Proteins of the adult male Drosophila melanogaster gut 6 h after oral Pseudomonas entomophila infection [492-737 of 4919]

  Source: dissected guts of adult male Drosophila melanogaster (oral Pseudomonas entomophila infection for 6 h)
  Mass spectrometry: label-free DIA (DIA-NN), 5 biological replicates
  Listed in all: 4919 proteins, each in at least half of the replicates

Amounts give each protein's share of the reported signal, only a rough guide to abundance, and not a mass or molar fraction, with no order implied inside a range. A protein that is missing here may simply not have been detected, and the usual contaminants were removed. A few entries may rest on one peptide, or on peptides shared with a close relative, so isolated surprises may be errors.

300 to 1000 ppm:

| gene | description | organism |
| --- | --- | --- |
| Actn | Alpha-actinin, sarcomeric | Drosophila melanogaster |
| Agpat3 | 1-Acylglycerol-3-phosphate O-acyltransferase 3, isoform E | Drosophila melanogaster |
| Ance | Angiotensin-converting enzyme | Drosophila melanogaster |
| Ank2 | Ankyrin 2, isoform U | Drosophila melanogaster |
| ApepP | Xaa-Pro aminopeptidase ApepP | Drosophila melanogaster |
| Ass | Argininosuccinate synthase | Drosophila melanogaster |
| BcDNA:RE30174 | CG16985 protein | Drosophila melanogaster |
| CaBP1 | Protein disulfide-isomerase A6 homolog | Drosophila melanogaster |
| CAH1 | Carbonic anhydrase | Drosophila melanogaster |
| CCT2 | T-complex protein 1 subunit beta | Drosophila melanogaster |
| CG15018 | LP22879p | Drosophila melanogaster |
| Cnx14D | Calnexin 99A, isoform A | Drosophila melanogaster |
| Col4a1 | Collagen alpha-1(IV) chain | Drosophila melanogaster |
| Coprox | Oxygen-dependent coproporphyrinogen-III oxidase | Drosophila melanogaster |
| coro | Coronin | Drosophila melanogaster |
| Dic1 | BcDNA.GH02431 | Drosophila melanogaster |
| Dip-C | Dipeptidase C, isoform A | Drosophila melanogaster |
| Dmel\CG1213 | GH17672p | Drosophila melanogaster |
| Dmel\CG12766 | Aldo_ket_red domain-containing protein | Drosophila melanogaster |
| Dmel\CG1440 | Bleomycin hydrolase | Drosophila melanogaster |
| Dmel\CG16986 | GEO12033p1 | Drosophila melanogaster |
| Dmel\CG1902 | SD04017p | Drosophila melanogaster |
| Dmel\CG2004 | LD10016p | Drosophila melanogaster |
| Dmel\CG31086 | Uncharacterized protein, isoform A | Drosophila melanogaster |
| Dmel\CG31548 | Ketoreductase domain-containing protein | Drosophila melanogaster |
| Dmel\CG5044 | 3-hydroxyisobutyryl-CoA hydrolase, mitochondrial | Drosophila melanogaster |
| Dmel\CG6028 | GH23390p | Drosophila melanogaster |
| Dmel\CG8773 | Aminopeptidase | Drosophila melanogaster |
| Droj2 | DnaJ-like-2, isoform A | Drosophila melanogaster |
| eIF2gamma | Eukaryotic translation initiation factor 2 subunit 3 | Drosophila melanogaster |
| eIF3c | Eukaryotic translation initiation factor 3 subunit C | Drosophila melanogaster |
| Elp4 | Elongator complex protein 4 | Drosophila melanogaster |
| fau | Protein anoxia up-regulated | Drosophila melanogaster |
| fbp | Fructose-bisphosphatase | Drosophila melanogaster |
| Gpat4 | Glycerol-3-phosphate acyltransferase 4, isoform D | Drosophila melanogaster |
| GstD4 | Glutathione S-transferase D4 | Drosophila melanogaster |
| GstT4 | GH16740p | Drosophila melanogaster |
| Hacl | 2-hydroxyacyl-CoA lyase | Drosophila melanogaster |
| Hsc70Cb | Hsc70Cb, isoform G | Drosophila melanogaster |
| Jasper | JIL-1 anchoring and stabilizing protein, isoform A | Drosophila melanogaster |
| Jheh1 | Epoxide hydrolase | Drosophila melanogaster |
| l(2)k09913 | LD15586p | Drosophila melanogaster |
| LManIII | Alpha-mannosidase | Drosophila melanogaster |
| Mal-A2 | Maltase A2 | Drosophila melanogaster |
| meep | Meep | Drosophila melanogaster |
| Mipp1 | Multiple inositol polyphosphate phosphatase 1 | Drosophila melanogaster |
| Msp300 | Muscle-specific protein 300 kDa | Drosophila melanogaster |
| mt:ND1 | NADH-ubiquinone oxidoreductase chain 1 | Drosophila melanogaster |
| mts | Serine/threonine-protein phosphatase PP2A | Drosophila melanogaster |
| Myo31DF | Unconventional myosin ID | Drosophila melanogaster |
| ND-20 | Probable NADH dehydrogenase [ubiquinone] iron-sulfur protein 7, mitochondrial | Drosophila melanogaster |
| Prosbeta5 | Proteasome subunit beta | Drosophila melanogaster |
| Psa | Puromycin-sensitive aminopeptidase | Drosophila melanogaster |
| Psat | Phosphoserine aminotransferase | Drosophila melanogaster |
| rhea | Rhea, isoform B | Drosophila melanogaster |
| Rm62/bel | ATP-dependent RNA helicase p62 | Drosophila melanogaster |
| rplB | Large ribosomal subunit protein uL2 | Pseudomonas entomophila |
| rplO | Large ribosomal subunit protein uL15 | Pseudomonas entomophila |
| RpLP1 | Large ribosomal subunit protein P1 | Drosophila melanogaster |
| rplV | Large ribosomal subunit protein uL22 | Pseudomonas entomophila |
| Rpn11 | 26S proteasome non-ATPase regulatory subunit 14 | Drosophila melanogaster |
| Rpn2 | 26S proteasome non-ATPase regulatory subunit 1 | Drosophila melanogaster |
| rpsE | Small ribosomal subunit protein uS5 | Pseudomonas entomophila |
| rpsM | Small ribosomal subunit protein uS13 | Pseudomonas entomophila |
| rpsU | Small ribosomal subunit protein bS21 | Pseudomonas entomophila |
| Rpt2 | 26S proteasome regulatory subunit 4 | Drosophila melanogaster |
| rush | Pleckstrin homology domain-containing family F member 1 homolog | Drosophila melanogaster |
| ScsbetaG | Succinate--CoA ligase | Drosophila melanogaster |
| Shmt | Serine hydroxymethyltransferase | Drosophila melanogaster |
| Sod1 | Superoxide dismutase [Cu-Zn] | Drosophila melanogaster |
| sphe | trypsin | Drosophila melanogaster |
| Spn55B | SD11922p | Drosophila melanogaster |
| Sqor | Sulfide:quinone oxidoreductase, mitochondrial | Drosophila melanogaster |
| Ssadh | Succinate-semialdehyde dehydrogenase | Drosophila melanogaster |
| Sumo | Small ubiquitin-related modifier | Drosophila melanogaster |
| TpnC47D/TpnC73F | Troponin C, isoform 2 | Drosophila melanogaster |
| twr | Signal peptidase complex catalytic subunit SEC11 | Drosophila melanogaster |
| yps | LD37574p | Drosophila melanogaster |
| Zasp52 | PDZ and LIM domain protein Zasp | Drosophila melanogaster |

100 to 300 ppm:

| symbol | protein | organism |
| --- | --- | --- |
| 38C.55 | Lysosomal Pro-X carboxypeptidase | Drosophila melanogaster |
| AANATL2 | Arylalkylamine N-acetyltransferase-like 2 | Drosophila melanogaster |
| Abcd3 | ATP-binding cassette sub-family D member 3 | Drosophila melanogaster |
| Acbp5 | Acyl-CoA binding protein 5 | Drosophila melanogaster |
| AcCoAS | Acetyl-coenzyme A synthetase | Drosophila melanogaster |
| Acox1 | Acyl-coenzyme A oxidase 1 | Drosophila melanogaster |
| Act5C | Actin-5C | Drosophila melanogaster |
| AGBE | 1,4-alpha-glucan branching enzyme | Drosophila melanogaster |
| Aldh7A1 | Aldehyde dehydrogenase (NAD(+)) | Drosophila melanogaster |
| Alp4 | Alkaline phosphatase 4 | Drosophila melanogaster |
| alpha-Est7 | Carboxylic ester hydrolase | Drosophila melanogaster |
| alphaCOP | Coatomer subunit alpha | Drosophila melanogaster |
| Amyrel/Amy-p/Amy-d | Alpha-amylase-related protein | Drosophila melanogaster |
| Ar4 | LD24696p | Drosophila melanogaster |
| Arf4/Arf1 | ADP ribosylation factor 4 | Drosophila melanogaster |
| Arpc2 | Actin-related protein 2/3 complex subunit 2 | Drosophila melanogaster |
| Arpc4 | Actin-related protein 2/3 complex subunit 4 | Drosophila melanogaster |
| ATPCL | ATP-citrate synthase | Drosophila melanogaster |
| ATPsyndelta | ATP synthase, delta subunit, isoform A | Drosophila melanogaster |
| bel | ATP-dependent RNA helicase bel | Drosophila melanogaster |
| betaTry | Trypsin beta | Drosophila melanogaster |
| bgm | Very long-chain-fatty-acid--CoA ligase bubblegum | Drosophila melanogaster |
| CAP | CAP, isoform AC | Drosophila melanogaster |
| CCT4 | T-complex protein 1 subunit delta | Drosophila melanogaster |
| CCT5 | T-complex protein 1 subunit epsilon | Drosophila melanogaster |
| CCT6 | Chaperonin containing TCP1 subunit 6 | Drosophila melanogaster |
| CCT8 | T-complex protein 1 subunit theta | Drosophila melanogaster |
| CDC50 | Cell cycle control protein 50A | Drosophila melanogaster |
| CG1733 | LD47544p | Drosophila melanogaster |
| CG3950 | Uncharacterized protein, isoform T | Drosophila melanogaster |
| CG45076 | Uncharacterized protein CG45076 | Drosophila melanogaster |
| CG9231 | UPF0389 protein CG9231 | Drosophila melanogaster |
| cher | Filamin-A | Drosophila melanogaster |
| Chmp1 | Charged multivesicular body protein 1, isoform A | Drosophila melanogaster |
| Cip4 | Cdc42-interacting protein 4, isoform B | Drosophila melanogaster |
| Cog7 | Conserved oligomeric Golgi complex subunit 7 | Drosophila melanogaster |
| cPges | Cytosolic Prostaglandin E synthase | Drosophila melanogaster |
| CtBP | C-terminal-binding protein | Drosophila melanogaster |
| Cyp12c1 | Probable cytochrome P450 12c1, mitochondrial | Drosophila melanogaster |
| Cyt-b5 | Cytochrome b5 | Drosophila melanogaster |
| deltaCOP | Coatomer subunit delta | Drosophila melanogaster |
| Dhrs4 | Dehydrogenase/reductase 4 | Drosophila melanogaster |
| Dmel\CG10165 | Ascorbate ferrireductase (transmembrane) | Drosophila melanogaster |
| Dmel\CG10877 | LP04613p | Drosophila melanogaster |
| Dmel\CG11980 | RE51612p | Drosophila melanogaster |
| Dmel\CG13658 | CHK domain-containing protein | Drosophila melanogaster |
| Dmel\CG13659 | IP11858p | Drosophila melanogaster |
| Dmel\CG1371 | Nodal modulator 3 | Drosophila melanogaster |
| Dmel\CG14120 | DNA/RNA non-specific endonuclease domain-containing protein | Drosophila melanogaster |
| Dmel\CG14544 | tRNA (adenine(58)-N(1))-methyltransferase catalytic subunit TRMT61A | Drosophila melanogaster |
| Dmel\CG15211 | RE01453p | Drosophila melanogaster |
| Dmel\CG1941 | Acyltransferase | Drosophila melanogaster |
| Dmel\CG32719 | DUF4729 domain-containing protein | Drosophila melanogaster |
| Dmel\CG3566 | Cytochrome b5 | Drosophila melanogaster |
| Dmel\CG3906 | GH08205p | Drosophila melanogaster |
| Dmel\CG4562 | Multidrug resistance protein 5, isoform E | Drosophila melanogaster |
| Dmel\CG4607 | RH58543p | Drosophila melanogaster |
| Dmel\CG4653 | Peptidase S1 domain-containing protein | Drosophila melanogaster |
| Dmel\CG6484 | GH21490p | Drosophila melanogaster |
| Dmel\CG6830 | RE03989p | Drosophila melanogaster |
| Dmel\CG8468 | SD10469p | Drosophila melanogaster |
| Dmel\CG8665 | 10-formyltetrahydrofolate dehydrogenase | Drosophila melanogaster |
| Dmel\CG8778 | SD19268p | Drosophila melanogaster |
| Dmel\CG9330 | ATP-binding cassette sub-family F member 3 | Drosophila melanogaster |
| Dmel\CG9512 | GH11762p | Drosophila melanogaster |
| Dmel\CG9673 | trypsin | Drosophila melanogaster |
| eEF1delta | Probable elongation factor 1-delta | Drosophila melanogaster |
| efp | Elongation factor P | Pseudomonas entomophila |
| eIF2beta | Eukaryotic translation initiation factor 2 subunit 2 | Drosophila melanogaster |
| eIF3a | Eukaryotic translation initiation factor 3 subunit A | Drosophila melanogaster |
| eIF3h | Eukaryotic translation initiation factor 3 subunit H | Drosophila melanogaster |
| eIF3m | Eukaryotic translation initiation factor 3 subunit M | Drosophila melanogaster |
| ergic53 | Ergic53, isoform A | Drosophila melanogaster |
| FeCh | Ferrochelatase, mitochondrial | Drosophila melanogaster |
| Fer2LCH | Ferritin | Drosophila melanogaster |
| G6pd | Glucose-6-phosphate 1-dehydrogenase | Drosophila melanogaster |
| Gal | Beta-galactosidase | Drosophila melanogaster |
| Gclc | Glutamate--cysteine ligase | Drosophila melanogaster |
| GCS2alpha | Glucosidase II subunit alpha | Drosophila melanogaster |
| Gel | Gelsolin | Drosophila melanogaster |
| GluProRS | Bifunctional glutamate/proline--tRNA ligase | Drosophila melanogaster |
| GlyRS | Glycine--tRNA ligase | Drosophila melanogaster |
| Gpo1 | Glycerol-3-phosphate dehydrogenase | Drosophila melanogaster |
| GRP170 | EG:25E8.1 protein | Drosophila melanogaster |
| GstE12 | Glutathione S transferase E12, isoform A | Drosophila melanogaster |
| GstT1 | Glutathione S transferase T1 | Drosophila melanogaster |
| guaA | GMP synthase [glutamine-hydrolyzing] | Pseudomonas entomophila |
| Hel25E | ATP-dependent RNA helicase WM6 | Drosophila melanogaster |
| HmgD/HmgZ | High mobility group protein D | Drosophila melanogaster |
| Hrb98DE/Hrb87F | Heterogeneous nuclear ribonucleoprotein A1 | Drosophila melanogaster |
| Hsdl2 | Hydroxysteroid dehydrogenase-like protein 2 | Drosophila melanogaster |
| jar | Myosin heavy chain 95F | Drosophila melanogaster |
| Jon65Aiv | Jonah 65Aiv | Drosophila melanogaster |
| Khc | Kinesin heavy chain | Drosophila melanogaster |
| l(1)G0320 | Translocon-associated protein subunit alpha | Drosophila melanogaster |
| LD24471 | LD24471p | Drosophila melanogaster |
| Ldh | L-lactate dehydrogenase | Drosophila melanogaster |
| levy | Levy, isoform A | Drosophila melanogaster |
| LManII | Alpha-mannosidase | Drosophila melanogaster |
| Ltn1 | E3 ubiquitin-protein ligase listerin | Drosophila melanogaster |
| LysRS | Lysine--tRNA ligase | Drosophila melanogaster |
| Mccc1 | GM14617p | Drosophila melanogaster |
| MetRS | Methionine--tRNA ligase, cytoplasmic | Drosophila melanogaster |
| Mlp84B | Muscle LIM protein Mlp84B | Drosophila melanogaster |
| Mtap | S-methyl-5'-thioadenosine phosphorylase | Drosophila melanogaster |
| MtnA | Metallothionein-1 | Drosophila melanogaster |
| ND-18 | NADH dehydrogenase [ubiquinone] iron-sulfur protein 4, mitochondrial | Drosophila melanogaster |
| ND-49 | Complex I-49kD | Drosophila melanogaster |
| ndk | Nucleoside diphosphate kinase | Pseudomonas entomophila |
| Neurochondrin | Neurochondrin homolog | Drosophila melanogaster |
| Nipsnap | Protein NipSnap | Drosophila melanogaster |
| Nlp | Nucleoplasmin-like protein | Drosophila melanogaster |
| Opa1 | Dynamin-like 120 kDa protein, mitochondrial | Drosophila melanogaster |
| OstDelta | Dolichyl-diphosphooligosaccharide--protein glycosyltransferase subunit 2 | Drosophila melanogaster |
| P32 | CG6459 protein | Drosophila melanogaster |
| Pep | Zinc finger protein on ecdysone puffs | Drosophila melanogaster |
| Pgm1 | Phosphoglucomutase 1 | Drosophila melanogaster |
| Picot | Putative inorganic phosphate cotransporter | Drosophila melanogaster |
| Pld3 | GM01519p | Drosophila melanogaster |
| PMCA | Calcium-transporting ATPase | Drosophila melanogaster |
| Ppn | Papilin | Drosophila melanogaster |
| Prosalpha1 | Proteasome subunit alpha type-6 | Drosophila melanogaster |
| Prosbeta1 | Proteasome subunit beta | Drosophila melanogaster |
| Prosbeta2 | Proteasome subunit beta | Drosophila melanogaster |
| Prosbeta3 | Proteasome subunit beta type-3 | Drosophila melanogaster |
| pyd3 | Beta-alanine synthase | Drosophila melanogaster |
| Rac1/Rac2 | Ras-related protein Rac1 | Drosophila melanogaster |
| Rdh1 | NADP-retinol dehydrogenase | Drosophila melanogaster |
| Ref1 | LD24793p | Drosophila melanogaster |
| ringer | Tubulin polymerization-promoting protein homolog | Drosophila melanogaster |
| rplE | Large ribosomal subunit protein uL5 | Pseudomonas entomophila |
| rplJ | Large ribosomal subunit protein uL10 | Pseudomonas entomophila |
| rplN | Large ribosomal subunit protein uL14 | Pseudomonas entomophila |
| rplT | Large ribosomal subunit protein bL20 | Pseudomonas entomophila |
| rplW | Large ribosomal subunit protein uL23 | Pseudomonas entomophila |
| Rpn6 | 26S proteasome non-ATPase regulatory subunit 11 | Drosophila melanogaster |
| rpsB | Small ribosomal subunit protein uS2 | Pseudomonas entomophila |
| rpsD | Small ribosomal subunit protein uS4 | Pseudomonas entomophila |
| Rpt1 | 26S proteasome regulatory subunit 7 | Drosophila melanogaster |
| Rpt3 | 26S proteasome regulatory complex subunit p48A | Drosophila melanogaster |
| scb | Integrin alpha-PS3 | Drosophila melanogaster |
| schlank | LD18904p | Drosophila melanogaster |
| Sec13 | Protein SEC13 homolog | Drosophila melanogaster |
| Sems | Seminase | Drosophila melanogaster |
| SerRS | Serine--tRNA ligase | Drosophila melanogaster |
| shot | Short stop, isoform H | Drosophila melanogaster |
| SmB | Small nuclear ribonucleoprotein-associated protein B | Drosophila melanogaster |
| spidey | RH59310p | Drosophila melanogaster |
| Sps1 | Inactive selenide, water dikinase-like protein | Drosophila melanogaster |
| Srp68 | Signal recognition particle subunit SRP68 | Drosophila melanogaster |
| Syb | Synaptobrevin | Drosophila melanogaster |
| Tapdelta | Translocon-associated protein subunit delta | Drosophila melanogaster |
| Tctp | Translationally-controlled tumor protein homolog | Drosophila melanogaster |
| Tmem214 | AT01533p | Drosophila melanogaster |
| TppII | Tripeptidyl-peptidase 2 | Drosophila melanogaster |
| Trap1 | Heat shock protein 75 kDa, mitochondrial | Drosophila melanogaster |
| Tsp2A | Tetraspanin-2A | Drosophila melanogaster |
| Ugt37A3 | UDP-glycosyltransferase family 37 member A3 | Drosophila melanogaster |
| und | Methionine aminopeptidase 2 | Drosophila melanogaster |
| Vha100-5 | V-type proton ATPase subunit a | Drosophila melanogaster |
| vib | Vibrator, isoform B | Drosophila melanogaster |
| vig | LD07162p | Drosophila melanogaster |
| vkg | Viking, isoform A | Drosophila melanogaster |
| Vps4 | Vesicle-fusing ATPase | Drosophila melanogaster |
| wdb | Widerborst, isoform H | Drosophila melanogaster |
| zda | Peptidylprolyl isomerase | Drosophila melanogaster |
| zormin | Zormin, isoform J | Drosophila melanogaster |